## Cer 18:2;O2/16:0

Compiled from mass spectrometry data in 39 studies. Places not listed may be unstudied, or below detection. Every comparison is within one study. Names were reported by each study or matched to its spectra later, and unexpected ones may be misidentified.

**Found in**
* blood plasma (Homo sapiens) | 5 studies
* feces (Homo sapiens) | 2 studies
* ear skin (Mus musculus) | 2 studies
* liver (Mus musculus) | 2 studies
* white adipose tissue (Mus musculus) | 2 studies
* blood plasma (Mus musculus) | 2 studies
* blood plasma (Canis lupus familiaris) | 1 study
* 17CM98 cells (Canis lupus familiaris) | 1 study
* Abram cells (Canis lupus familiaris) | 1 study
* Angus cells (Canis lupus familiaris) | 1 study
* Bliley cells (Canis lupus familiaris) | 1 study
* C2 cells (Canis lupus familiaris) | 1 study
* CML10C2 cells (Canis lupus familiaris) | 1 study
* CML6M cells (Canis lupus familiaris) | 1 study
* CMT12 cells (Canis lupus familiaris) | 1 study
* CMT27 cells (Canis lupus familiaris) | 1 study
* CTAC cells (Canis lupus familiaris) | 1 study
* Cindy-HSA cells (Canis lupus familiaris) | 1 study
* D17 cells (Canis lupus familiaris) | 1 study
* DH82 cells (Canis lupus familiaris) | 1 study
* Den-HSA cells (Canis lupus familiaris) | 1 study
* Gracie cells (Canis lupus familiaris) | 1 study
* HMPOS cells (Canis lupus familiaris) | 1 study
* Jones cells (Canis lupus familiaris) | 1 study
* McKinley cells (Canis lupus familiaris) | 1 study
* Moresco cells (Canis lupus familiaris) | 1 study
* Nike cells (Canis lupus familiaris) | 1 study
* OS24 cells (Canis lupus familiaris) | 1 study
* OSA8 cells (Canis lupus familiaris) | 1 study
* PARKS cells (Canis lupus familiaris) | 1 study
* SB cells (Canis lupus familiaris) | 1 study
* STSA-1 cells (Canis lupus familiaris) | 1 study
* Tyler1 cells (Canis lupus familiaris) | 1 study
* Tyler2 cells (Canis lupus familiaris) | 1 study
* Yamane cells (Canis lupus familiaris) | 1 study
* HEK293 cells (Homo sapiens) | 1 study
* dried blood spots (Homo sapiens) | 1 study
* blood serum (Homo sapiens) | 1 study
* subcutaneous adipose tissue (Homo sapiens) | 1 study
* visceral adipose tissue (Homo sapiens) | 1 study
* melanoma xenograft tumor (Homo sapiens with Mus musculus) | 1 study
* esophagus (Homo sapiens) | 1 study
* Jurkat cells (Homo sapiens) | 1 study
* activated T cell blasts (Homo sapiens) | 1 study
* bone (Homo sapiens) | 1 study
* A375 cells (Homo sapiens) | 1 study
* HCT116 spheroids (Homo sapiens) | 1 study
* HT-29 spheroids (Homo sapiens) | 1 study
* aortic valve (Homo sapiens) | 1 study
* MIA PaCa-2 cells (Homo sapiens) | 1 study
* Hep3B cells (Homo sapiens) | 1 study
* RCC4 cells (Homo sapiens) | 1 study
* HT-1080 cells (Homo sapiens) | 1 study
* brain (Mesocricetus auratus) | 1 study
* C2C12 cells (Mus musculus) | 1 study
* adrenal gland (Mus musculus) | 1 study
* brown adipose tissue (Mus musculus) | 1 study
* eye (Mus musculus) | 1 study
* kidney (Mus musculus) | 1 study
* skeletal muscle (Mus musculus) | 1 study
* small intestine (Mus musculus) | 1 study
* testis (Mus musculus) | 1 study
* heart (Mus musculus) | 1 study
* feces (Mus musculus) | 1 study
* retina (Mus musculus) | 1 study
* lung (Mus musculus) | 1 study
* lung (Mus musculus with Mycobacterium tuberculosis) | 1 study
* inguinal adipose tissue (Mus musculus) | 1 study
* perigonadal adipose tissue (Mus musculus) | 1 study
* mPDAC1 cells (Mus musculus) | 1 study
* pancreatic cancer cells (Mus musculus) | 1 study
* brain (Mus musculus) | 1 study

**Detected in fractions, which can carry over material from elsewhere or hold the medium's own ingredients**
* corpus luteum, lipid droplets (Bos taurus) | 1 study
* heart, mitochondria (Mus musculus) | 1 study
* kidney cortex, mitochondria (Rattus norvegicus) | 1 study

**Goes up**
* ranolazine vs no ranolazine, in vemurafenib-resistant cells — human A375 melanoma cells — 2.1-fold (n=4)
* bacterial sphingomyelinase (3 h) vs untreated — human T cell blasts activated in vitro from peripheral blood mononuclear cells with IL-2 and PHA — 3.4-fold (n=5)
* fibrotic vs mildly diseased section — tricuspid aortic valve tissue from female patients with fibro-calcific aortic valve disease — 2.5-fold (n=6)
* calcific vs mildly diseased section — tricuspid aortic valve tissue from female patients with fibro-calcific aortic valve disease — 5.3-fold (n=6)
* calcific vs mildly diseased section — tricuspid aortic valve tissue from male patients with fibro-calcific aortic valve disease — 3.2-fold (n=8)
* calcific vs mildly diseased section — bicuspid aortic valve tissue from female patients with fibro-calcific aortic valve disease — 11-fold (n=4)
* calcific vs mildly diseased section — bicuspid aortic valve tissue from male patients with fibro-calcific aortic valve disease — 3.4-fold (n=4)
* atorvastatin (72 h) vs untreated — patient-derived dedifferentiated liposarcoma cell lines — 1.6-fold (n=18)
* Spade vs wild type at 10 weeks — ear skin of mice at 10 weeks of age — 3.3-fold (n=3)
* esophageal adenocarcinoma vs healthy normal esophagus — esophageal biopsy tissue from patients — 4.2-fold (n=10)
* colorectal cancer vs healthy controls — human feces — 2.1-fold (n=30)
* bacterial sphingomyelinase (3 h) vs untreated — human Jurkat T cells — 3.1-fold (n=5)
* GNB1 siRNA knockdown vs negative control siRNA — differentiated human subcutaneous adipocytes from cultured primary preadipocytes — 1.7-fold (n=3)
* obese vs lean, subcutaneous depot — subcutaneous white adipose tissue pools from humans — 3-fold (n=3)
* obese vs lean, visceral depot — visceral white adipose tissue pools from humans — 3.2-fold (n=3)

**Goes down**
* vemurafenib-resistant vs parental — human A375 melanoma cells — 2-fold (n=4)
* age 2 months vs birth — feces of infants and young children — 5.2-fold (n=40)
* age 6 months vs birth — feces of infants and young children — 5.4-fold (n=40)
* age 24 months vs birth — feces of infants and young children — 5.1-fold (n=40)
* lipid-depleted vs lipid-replete serum, in TIFM — KrasG12D; Trp53-null mouse pancreatic ductal adenocarcinoma cells (mPDAC1) cultured in TIFM — 1.6-fold (n=3)
* lipid-depleted vs lipid-replete serum, in TIFM + arginine — KrasG12D; Trp53-null mouse pancreatic ductal adenocarcinoma cells (mPDAC1) cultured in TIFM supplemented with 1.149 mM arginine — 1.6-fold (n=3)